Title: Vaccinia virus Thymidylate kinase (OPG178)

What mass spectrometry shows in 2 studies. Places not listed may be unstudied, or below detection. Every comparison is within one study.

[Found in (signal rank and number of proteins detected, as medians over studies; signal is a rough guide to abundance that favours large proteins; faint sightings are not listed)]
• HFFF-TERT fibroblasts (Homo sapiens with Vaccinia virus): no. 2200 of 7200 (1 study)

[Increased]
• human HFFF-TERT fibroblasts; vaccinia virus 4 h vs 18 h mock: 8.3x (n=3)
• human HFFF-TERT fibroblasts; vaccinia virus 6 h vs 18 h mock: 11x (n=3)
• human HFFF-TERT fibroblasts; vaccinia virus 8 h vs 18 h mock: 10x (n=3)
• human HFFF-TERT fibroblasts; vaccinia virus 12 h vs 18 h mock: 7.2x (n=3); this study has 3 more such comparisons
• human PANC-1 pancreatic carcinoma cells; vvDD-IL15 vaccinia virus infection vs mock: 5.2x (n=4)
• human PANC-1 pancreatic carcinoma cells; vvDD-IL2 vaccinia virus infection vs mock: 4.2x (n=4)